Title: Calcium permeable stress-gated cation channel 1 (SPAC2G11.09) in Schizosaccharomyces pombe

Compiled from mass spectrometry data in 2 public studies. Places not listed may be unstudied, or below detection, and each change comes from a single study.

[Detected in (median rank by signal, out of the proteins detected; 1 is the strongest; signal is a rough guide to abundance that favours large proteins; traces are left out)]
• cultured cells — no. 2000 of 3600 (1 study)

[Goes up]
• Schizosaccharomyces pombe whole-cell lysates; phosphate-free medium for 12 h vs before starvation: 1.3x
• Schizosaccharomyces pombe whole-cell lysates; phosphate-free medium for 24 h vs before starvation: 1.5x